## AST2 – Protein AST2, Saccharomyces cerevisiae

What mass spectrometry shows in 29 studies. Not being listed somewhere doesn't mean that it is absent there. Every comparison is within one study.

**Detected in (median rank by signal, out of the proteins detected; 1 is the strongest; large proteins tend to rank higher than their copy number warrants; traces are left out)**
• cultured cells	rank 2000 of 3700 (20 studies, middle half 1900 to 2100)

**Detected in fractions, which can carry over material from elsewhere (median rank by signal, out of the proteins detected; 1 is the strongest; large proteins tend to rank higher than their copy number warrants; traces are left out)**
• cultured cells, 24,000 g pellet	rank 820 of 3400 (1 study)
• cultured cells, 12,000 g pellet	rank 900 of 3600 (1 study)
• cultured cells, chromatin	rank 950 of 4000 (1 study)

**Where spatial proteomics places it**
• cytosol	yeast cells

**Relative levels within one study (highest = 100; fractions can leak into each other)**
• fractions of cultured cells: 24,000 g pellet 100, 12,000 g pellet 88, 6,000 g pellet 39, 3,000 g pellet 20, down to 78,000 g pellet 9

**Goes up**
• wild-type Saccharomyces cerevisiae cells grown in SCD medium | tunicamycin (4 h) vs untreated | 2.9x (n=4)
• exponentially growing Saccharomyces cerevisiae W303 cells in YEPD medium at 25 °C | ubc4 deletion vs wild type | 1.4x (n=3)
• Saccharomyces cerevisiae BY4741 cells | 2 h glycerol at 37°C vs glucose, wild type | 1.5x (n=4)
• Saccharomyces cerevisiae cells | ethanol vs glucose as carbon source, wild type | 2.5x (n=4)

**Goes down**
• Saccharomyces cerevisiae P1 strain colonies grown 4 days on GMA medium | psr1 psr2 double deletion vs wild type | 1.6x (n=3)
• Saccharomyces cerevisiae cells | 37 °C for 60 min vs 25 °C, Hsf1-depleted Msn2/4-deleted cells | 3.9x (n=3)
• Saccharomyces cerevisiae cells | Hsf1 depletion with Msn2/Msn4 deletion vs wild type, at 37 °C for 60 min | 2.7x (n=3)
• Saccharomyces cerevisiae W303-derived yeast cells | pho81 deletion vs wild type, both under phosphate starvation | 1.6x (n=3)
• mitochondria isolated from Saccharomyces cerevisiae YPH499 cells | 37 °C vs 23 °C in wild type | 1.7x (n=4)

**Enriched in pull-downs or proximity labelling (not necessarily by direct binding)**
• cobalt-affinity pull-downs from UV-irradiated Saccharomyces cerevisiae W303 cells | His-Hsc82 pull-down vs untagged strain pull-down | 2.4x (n=3)